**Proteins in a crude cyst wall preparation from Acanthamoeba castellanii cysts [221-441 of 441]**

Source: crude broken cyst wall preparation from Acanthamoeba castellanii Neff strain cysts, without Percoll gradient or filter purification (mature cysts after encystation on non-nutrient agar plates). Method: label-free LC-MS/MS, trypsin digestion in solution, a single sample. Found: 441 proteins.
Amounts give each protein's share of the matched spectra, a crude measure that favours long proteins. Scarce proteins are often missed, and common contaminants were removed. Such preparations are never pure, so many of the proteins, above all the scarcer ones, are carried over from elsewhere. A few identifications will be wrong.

| gene | protein id | protein name | amount (ppm) |
| --- | --- | --- | --- |
| ACA1_062590 | L8GWY7 | HEAT repeat domain containing protein | 1300 |
| ACA1_073080 | L8HDT5 | 26S proteasome regulatory complex subunit RPN11, putative | 1300 |
| ACA1_376240 | L8HF89 | 26S proteasome regulatory subunit RPN10 | 1300 |
| ACA1_070460 | L8HFA5 | Chaperone protein DnaJ, putative | 1300 |
| ACA1_143290 | L8HEL3 | Calcium-regulated actin-bundling protein C-terminal domain-containing protein | 1300 |
| ACA1_267140 | L8H2J6 | Obg-like ATPase 1 | 1300 |
| ACA1_031540 | L8GSM4 | CBS domain containing protein | 1100 |
| ACA1_291580 | L8HJH4 | Uncharacterized protein | 1100 |
| ACA1_204020 | L8GTT8 | Large ribosomal subunit protein eL24-related N-terminal domain-containing protein | 1100 |
| ACA1_034510 | L8HE18 | Rho family, small GTP binding protein Rac3, putative | 1100 |
| ACA1_153260 | L8HFV3 | Right handed beta helix domain-containing protein | 1100 |
| ACA1_295260 | L8HM00 | ethanolamine-phosphate cytidylyltransferase | 1100 |
| ACA1_149260 | L8HDC1 | Actin-related protein 2/3 complex subunit 3 | 1100 |
| ACA1_183630 | L8H857 | DUF1264 domain protein | 1100 |
| ACA1_058710 | L8GW23 | Sphase kinase-associated protein, putative | 1100 |
| ACA1_392960 | L8H097 | Universal stress domain containing protein | 1100 |
| ACA1_164670 | L8GRR4 | Uncharacterized protein | 1100 |
| ACA1_054200 | L8H6B5 | Adenosylhomocysteinase | 1100 |
| ACA1_074760 | L8HEE3 | Signalosome complex protein | 1100 |
| ACA1_066120 | L8H076 | proline--tRNA ligase | 1100 |
| ACA1_142390 | L8HCS5 | Acetyltransferase component of pyruvate dehydrogenase complex | 1100 |
| ACA1_237890 | L8GM48 | SCP2 sterol transfer family protein | 1100 |
| ACA1_260120 | L8GG08 | Actin bundling protein | 1100 |
| ACA1_075290 | L8HFL4 | rRNA pseudouridine synthase, putative | 1100 |
| ACA1_068750 | L8HFS1 | Ribosomal protein L35, putative | 1100 |
| ACA1_209830 | L8GYH4 | Prohibitin | 1100 |
| ACA1_066070 | L8H071 | Zinc finger protein | 1100 |
| ACA1_090200 | L8GUW8 | Cell wall anchor domain containing protein | 1100 |
| ACA1_396950 | L8HBF6 | Profilin | 1100 |
| ACA1_139850 | L8GHC0 | Uncharacterized protein | 1100 |
| ACA1_374380 | L8GGZ4 | Heat shock protein ssa1, putative | 1100 |
| ACA1_058850 | L8GVG9 | Chaperone protein DnaK, putative | 1100 |
| ACA1_163670 | L8GQV4 | Universal stress family protein | 1100 |
| ACA1_148480 | L8HEA2 | I/LWEQ domain containing protein | 1100 |
| ACA1_376730 | L8HFB5 | Glutamate dehydrogenase | 1100 |
| ACA1_233090 | L8H3E1 | Eukaryotic translation initiation factor 3 subunit B | 1100 |
| ACA1_116240 | L8H602 | Glutathione Stransferase, C-terminal domain containing protein | 1100 |
| ACA1_061750 | L8GW30 | 40S ribosomal protein S26 | 1100 |
| ACA1_089150 | L8GVQ1 | Vacuolar proton ATPase, putative | 900 |
| ACA1_204560 | L8GUQ9 | Shwachman-Bodian-Diamond syndrome (SBDS) protein | 900 |
| ACA1_139540 | L8GMM0 | Protein serine/threonine kinase | 900 |
| ACA1_356170 | L8HGM6 | Uncharacterized protein | 900 |
| ACA1_069950 | L8HDY9 | Uncharacterized protein | 900 |
| ACA1_223050 | L8GS62 | Ribosomal protein L7Ae/L30e/S12e/Gadd45 family protein | 900 |
| ACA1_151070 | L8H0N8 | Actin subfamily protein | 900 |
| ACA1_309510 | L8GHE6 | 40S ribosomal protein S27 | 900 |
| ACA1_377840 | L8GR97 | Expansin, putative | 900 |
| ACA1_063390 | L8GX53 | 60S ribosomal protein, putative | 900 |
| ACA1_206740 | L8GY78 | Uncharacterized protein | 900 |
| ACA1_174170 | L8HHR9 | Glutathione Stransferase, C-terminal domain containing protein | 900 |
| ACA1_245650 | L8GK98 | Carbohydrate binding domain cbm49 protein | 900 |
| ACA1_298640 | L8H2N9 | V-type proton ATPase subunit C | 900 |
| ACA1_080660 | L8HAZ3 | Nucleosome assembly protein family | 900 |
| ACA1_248670 | L8GY23 | CBS domain containing protein | 900 |
| ACA1_374090 | L8GH71 | Protein disulfide-isomerase | 900 |
| ACA1_064820 | L8GXI3 | Rho family, small GTP binding protein Rac3, putative | 900 |
| ACA1_064190 | L8GXC9 | Nucleotide-diphospho-sugar transferase | 900 |
| ACA1_391490 | L8GQ47 | Adenylate kinase | 900 |
| ACA1_215900 | L8GR43 | RAP1A, member of RAS oncogene family | 900 |
| ACA1_306820 | L8GRX4 | Uncharacterized protein | 900 |
| ACA1_188350 | L8GSH0 | IgA-specific serine endopeptidase | 900 |
| ACA1_215980 | L8GSN9 | Adhesion regulating molecule region protein, putative | 900 |
| ACA1_330530 | L8GIA3 | CsbD family protein | 900 |
| ACA1_014370 | L8GNF3 | Catalase | 900 |
| ACA1_274960 | L8GFX1 | Uncharacterized protein | 900 |
| ACA1_326740 | L8HMU1 | Myosin2 heavy chain, non muscle, putative | 900 |
| ACA1_321400 | L8HJU9 | Encystationmediating serine proteinase | 900 |
| ACA1_245660 | L8GL66 | Proteasome assembly chaperone family protein | 900 |
| ACA1_258330 | L8GF41 | 14-3-3 domain-containing protein | 900 |
| ACA1_188370 | L8GRT8 | Uncharacterized protein | 900 |
| ACA1_043600 | L8GUR3 | Peroxiredoxin2F, mitochondrial, putative | 900 |
| ACA1_267340 | L8H2L9 | CBS domain containing protein | 900 |
| ACA1_360900 | L8HC00 | Eukaryotic translation initiation factor 3 subunit D | 900 |
| ACA1_320840 | L8GTS5 | HSP91 (Heat shock protein 91), putative | 900 |
| ACA1_325180 | L8GQH0 | Ribonuclease L inhibitor family protein | 900 |
| ACA1_045340 | L8H161 | Eukaryotic translation initiation factor 3 subunit F | 900 |
| ACA1_321030 | L8GR48 | Uncharacterized protein | 900 |
| ACA1_253470 | L8HAX9 | Uncharacterized protein | 900 |
| ACA1_062480 | L8GWY1 | aspartate--tRNA ligase | 900 |
| ACA1_377670 | L8GSU2 | Carbohydrate binding domain cbm49 protein | 900 |
| ACA1_136170 | L8GGT0 | Cofilin/tropomyosin-type actin-binding protein | 720 |
| ACA1_040470 | L8H0K2 | Leukotriene A4 hydrolase/aminopeptidase | 720 |
| ACA1_161880 | L8GZW8 | Actinbinding protein fragmin P, putative | 720 |
| ACA1_045310 | L8GZS5 | small monomeric GTPase | 720 |
| ACA1_064650 | L8GYR9 | Ribosomal S29 subunit | 720 |
| ACA1_188490 | L8GUX4 | COP9 signalosome complex subunit 3 | 720 |
| ACA1_188190 | L8GSF5 | Basic calponin isoform 4, putative | 720 |
| ACA1_215460 | L8GQ45 | Peptidyl-prolyl cis-trans isomerase | 720 |
| ACA1_246790 | L8GMP8 | Thioredoxin | 720 |
| ACA1_399800 | L8GIC2 | Cyst specific protein CSP 21, putative | 720 |
| ACA1_393020 | L8H2Q6 | Uncharacterized protein | 720 |
| ACA1_260280 | L8GFP4 | Late embryogenesis abundant domain containing protein | 720 |
| ACA1_232820 | L8H0Z3 | Vinculin | 720 |
| ACA1_152950 | L8HI96 | Ubiquitin-conjugating enzyme family protein | 720 |
| ACA1_198570 | L8H5C2 | COP9 signalosome complex subunit 4 | 720 |
| ACA1_369910 | L8H0F6 | Uncharacterized protein | 720 |
| ACA1_265460 | L8H4E5 | Dolichyl-diphosphooligosaccharide--protein glycosyltransferase subunit 2 | 720 |
| ACA1_320830 | L8GT97 | dihydrolipoyllysine-residue succinyltransferase | 720 |
| ACA1_163130 | L8H146 | Eukaryotic initiation factor, putative | 720 |
| ACA1_377440 | L8GRQ1 | Choice-of-anchor A domain-containing protein | 720 |
| ACA1_188730 | L8GSD5 | Erythromycin esterase | 720 |
| ACA1_275450 | L8GTB3 | HMG (High mobility group) box domain containing protein | 720 |
| ACA1_382620 | L8GV22 | Serpin (Serine proteinase inhibitor) superfamily protein | 720 |
| ACA1_112520 | L8H5E7 | Four-helix bundle copper-binding protein | 720 |
| ACA1_195240 | L8H5D8 | CBS domain containing protein | 720 |
| ACA1_054940 | L8H7N8 | Histone h3, putative | 720 |
| ACA1_071420 | L8HEB2 | Uncharacterized protein | 720 |
| ACA1_027750 | L8HLS8 | Peroxiredoxin, putative | 720 |
| ACA1_256510 | L8GES6 | Actobindin, putative | 720 |
| ACA1_068680 | L8HCL2 | Ribosomal L37ae protein family | 720 |
| ACA1_255540 | L8HCG5 | Uncharacterized protein | 720 |
| ACA1_230800 | L8HAE1 | Phosphoenolpyruvate carboxykinase | 720 |
| ACA1_260190 | L8GF16 | GTP-binding nuclear protein | 720 |
| ACA1_218640 | L8GQE5 | Nucleoside diphosphate kinase | 720 |
| ACA1_139940 | L8GGF0 | Uncharacterized protein | 720 |
| ACA1_037020 | L8H280 | Glutamine synthetase | 720 |
| ACA1_012970 | L8H720 | CBS domain containing protein | 720 |
| ACA1_113780 | L8H4A1 | COP9 signalosome complex subunit 6 | 720 |
| ACA1_232650 | L8H2D5 | AMPbinding enzyme domain containing protein | 720 |
| ACA1_060220 | L8GWB5 | RNA helicase | 720 |
| ACA1_048490 | L8GEB3 | Coatomer subunit alpha | 720 |
| ACA1_057410 | L8GYF5 | DUF2267 domain-containing protein | 720 |
| ACA1_048560 | L8GD26 | Glutaredoxin, putative | 720 |
| ACA1_094400 | L8GIF5 | Tetratricopeptide repeat domain containing protein | 720 |
| ACA1_116860 | L8H641 | Uncharacterized protein | 720 |
| ACA1_243420 | L8GK29 | Ras subfamily protein | 720 |
| ACA1_275770 | L8GS07 | Twinfilin | 720 |
| ACA1_177380 | L8GT25 | Glucokinase | 720 |
| ACA1_310810 | L8GTK4 | cAMPdependent protein kinase type I-alpha regulatory subunit, putative | 720 |
| ACA1_060980 | L8GWI4 | Uncharacterized protein | 720 |
| ACA1_064410 | L8GXE8 | Ras subfamily protein, putative | 720 |
| ACA1_376780 | L8HHM4 | Uncharacterized protein | 720 |
| ACA1_267280 | L8H1U2 | Coatomer subunit gamma | 720 |
| ACA1_199320 | L8H388 | Electron transfer flavoprotein subunit beta | 720 |
| ACA1_069210 | L8HDM4 | Uncharacterized protein | 720 |
| ACA1_314000 | L8GG83 | F-ATPase gamma subunit | 720 |
| ACA1_156480 | L8GK25 | SPFH domain / Band 7 family protein | 720 |
| ACA1_212350 | L8GPC0 | Diacylglycerol kinase catalytic domain containing protein | 720 |
| ACA1_061080 | L8GWJ2 | Small GTPbinding protein | 720 |
| ACA1_268920 | L8H4W8 | 2-oxoglutarate dehydrogenase, mitochondrial | 720 |
| ACA1_252830 | L8HAP9 | Carbohydrate binding domain CBM49 domain containing protein | 720 |
| ACA1_294920 | L8HJQ1 | PCI domain containing protein | 720 |
| ACA1_396190 | L8HDJ2 | glutamine--tRNA ligase | 720 |
| ACA1_070630 | L8HD31 | Rasrelated protein ORAB-1, putative | 720 |
| ACA1_142300 | L8HAJ3 | Eukaryotic translation initiation factor 3 subunit H | 720 |
| ACA1_022710 | L8H9V1 | Vacuolar proton pump subunit B | 720 |
| ACA1_053660 | L8H601 | TNF receptor-associated protein 1, putative | 720 |
| ACA1_053400 | L8H5Y9 | START domain containing protein | 720 |
| ACA1_274400 | L8GI72 | serine--tRNA ligase | 540 |
| ACA1_143310 | L8HHQ4 | 60S ribosomal protein L29 | 540 |
| ACA1_138990 | L8GMK5 | AP-1 complex subunit gamma | 540 |
| ACA1_290870 | L8HI94 | Uncharacterized protein | 540 |
| ACA1_352050 | L8GDM2 | Succinate dehydrogenase [ubiquinone] iron-sulfur subunit, mitochondrial | 540 |
| ACA1_015330 | L8GGC6 | CBS domain containing protein | 540 |
| ACA1_377750 | L8GRR3 | Transmembrane protein | 540 |
| ACA1_091390 | L8GIH3 | Ras family GTPase | 540 |
| ACA1_120250 | L8GVW9 | Doublecortin protein | 540 |
| ACA1_074180 | L8HMM8 | HEAT repeat containing protein | 540 |
| ACA1_174240 | L8HGS9 | Rho guanine dissociation factor isoform 2, putative | 540 |
| ACA1_071990 | L8HED5 | C2 domain containing protein | 540 |
| ACA1_036400 | L8HBM2 | Profilin | 540 |
| ACA1_149170 | L8HB54 | SelT/selW/selH selenoprotein domain containing protein | 540 |
| ACA1_277750 | L8H8P6 | small monomeric GTPase | 540 |
| ACA1_198850 | L8H2E2 | Prefoldin subunit 3 | 540 |
| ACA1_066010 | L8GXR0 | Nuclear transport factor 2 | 540 |
| ACA1_220770 | L8GT55 | Urease accessory protein UreG, putative | 540 |
| ACA1_095250 | L8GII1 | Cytochrome c oxidase | 540 |
| ACA1_023810 | L8GRX0 | Eukaryotic translation initiation factor 5A | 540 |
| ACA1_275590 | L8GQW4 | DUF1264 domain protein | 540 |
| ACA1_215010 | L8GQA5 | inorganic diphosphatase | 540 |
| ACA1_191560 | L8GP85 | 6-phosphogluconate dehydrogenase, decarboxylating | 540 |
| ACA1_271270 | L8GNZ5 | RNA helicase | 540 |
| ACA1_139000 | L8GN90 | Histone H2A | 540 |
| ACA1_364390 | L8GLJ9 | 60S ribosomal protein L27 | 540 |
| ACA1_364420 | L8GLG4 | 40S ribosomal protein S30 | 540 |
| ACA1_173800 | L8HHN8 | Mitochondrial phosphate transporter, putative | 540 |
| ACA1_325100 | L8GPG8 | Calponin domain containing protein | 540 |
| ACA1_296490 | L8HMD9 | Succinate--CoA ligase | 540 |
| ACA1_119410 | L8HLX4 | COP9, putative | 540 |
| ACA1_050180 | L8H3T6 | Oxidoreductase, aldo/keto reductase, putative | 540 |
| ACA1_269350 | L8H1Z5 | Phosphoribosylformylglycinamidine synthase | 540 |
| ACA1_371630 | L8H1Q1 | Uncharacterized protein | 540 |
| ACA1_155650 | L8H1I3 | Metallobeta-lactamase domain containing protein | 540 |
| ACA1_369000 | L8H083 | Peroxidase | 540 |
| ACA1_037080 | L8H021 | ABC transporter, ATPbinding domain containing protein | 540 |
| ACA1_369870 | L8GYA3 | Eukaryotic translation initiation factor 3 subunit E | 540 |
| ACA1_087560 | L8GTT4 | Transloconassociated protein subunit beta, putative | 540 |
| ACA1_275830 | L8GQE7 | Vacuolar protein 8 | 540 |
| ACA1_131810 | L8GN61 | 40S ribosomal protein S21 | 540 |
| ACA1_017740 | L8GMR4 | 5'-3' exoribonuclease 1 | 540 |
| ACA1_092650 | L8GIC4 | Tubulin alpha chain | 540 |
| ACA1_374520 | L8GHP9 | Protein translation factor, putative | 540 |
| ACA1_373550 | L8GH26 | CBS domain containing protein | 540 |
| ACA1_257020 | L8GFP7 | Uncharacterized protein | 540 |
| ACA1_145820 | L8GDY0 | E1 ubiquitin-activating enzyme | 540 |
| ACA1_091670 | L8GI71 | S-adenosylmethionine synthase | 540 |
| ACA1_076220 | L8GLR1 | CBS domain containing protein | 540 |
| ACA1_157520 | L8HA05 | Carbohydrate binding domain cbm49 protein | 540 |
| ACA1_336390 | L8H3Z7 | Protein MON2 homolog | 540 |
| ACA1_031950 | L8H414 | CBS domain containing protein | 540 |
| ACA1_113600 | L8H4A7 | CBS domain containing protein | 540 |
| ACA1_070570 | L8HD25 | Sar1family small GTPase | 540 |
| ACA1_289060 | L8HHY0 | Pre-mRNA-processing factor 19 | 540 |
| ACA1_153270 | L8HHF5 | Cytochrome b-like heme/steroid binding domain containing protein | 540 |
| ACA1_376500 | L8HG04 | Isocitrate dehydrogenase subunit 1, mitochondrial, putative | 540 |
| ACA1_072150 | L8HFV6 | Universal stress domain containing protein | 540 |
| ACA1_069320 | L8HF00 | mRNA cap-binding protein | 540 |
| ACA1_070350 | L8HDW9 | Enoyl-[acyl-carrier-protein] reductase, mitochondrial | 540 |
| ACA1_069650 | L8HDW2 | Glycine--tRNA ligase | 540 |
| ACA1_070030 | L8HDV9 | UDP-glucuronate decarboxylase | 540 |
| ACA1_035360 | L8HCV2 | Coactosin | 540 |
| ACA1_307520 | L8H4Y1 | phenylalanine--tRNA ligase | 540 |
| ACA1_384840 | L8HAK4 | 3hydroxyacyl-CoA dehydrogenase | 540 |
| ACA1_321970 | L8HAF5 | Glutamate decarboxylase | 540 |
| ACA1_282920 | L8H9M7 | Erythromycin esterase | 540 |
| ACA1_279430 | L8H934 | Cytosolic Fe-S cluster assembly factor NUBP1 homolog | 540 |
| ACA1_054320 | L8H8A6 | PremRNA processing splicing factor 8, putative | 540 |
| ACA1_053280 | L8H653 | Eukaryotic translation initiation factor 4 gamma 2 | 540 |
| ACA1_050490 | L8H5X6 | Cation binding subfamily protein | 540 |
| ACA1_270360 | L8H537 | Phosphoribosylformylglycinamidine cyclo-ligase | 540 |
| ACA1_074150 | L8HLV3 | Universal stress protein | 540 |